**Bos taurus Apolipoprotein C-III (APOC3) [P19035]**

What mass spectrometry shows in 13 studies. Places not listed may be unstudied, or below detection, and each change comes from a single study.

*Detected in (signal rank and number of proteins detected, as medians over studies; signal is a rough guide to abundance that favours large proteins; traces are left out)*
- blood serum | #48 of 400 (1 study)
- blood plasma | #38 of 180 (1 study)
- corpus luteum | #330 of 1700 (1 study)
- liver | #380 of 720 (1 study)
- testis | #1300 of 4400 (1 study)
- arcuate nucleus | #2300 of 4300 (1 study)

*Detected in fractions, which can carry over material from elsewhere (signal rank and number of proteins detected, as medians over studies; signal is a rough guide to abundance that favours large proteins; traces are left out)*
- uterine fluid, extracellular vesicles | #35 of 2100 (1 study)
- blood serum, filter-retained particles | #47 of 1100 (1 study)
- bone, guanidine HCl extract | #110 of 620 (1 study)
- liver, membranes | #210 of 1000 (1 study)
- heart, mitochondria | #410 of 3500 (1 study)

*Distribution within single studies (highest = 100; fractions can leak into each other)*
- ovarian medulla decellularized extracellular matrix 100, ovarian cortex decellularized extracellular matrix 58, oviduct decellularized extracellular matrix 30

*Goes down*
- estrous cycle day >18 vs day 13-17 (regression), in corpus luteum of German Fleckvieh dairy cows: 3-fold (n=8)
- heat inactivation after EV depletion vs no heat inactivation, in small extracellular vesicles isolated by ultracentrifugation from foetal bovine serum: 3.4-fold (n=3)
- heat inactivation after EV depletion vs heat inactivation before EV depletion, in small extracellular vesicles isolated by ultracentrifugation from foetal bovine serum: 5-fold (n=3)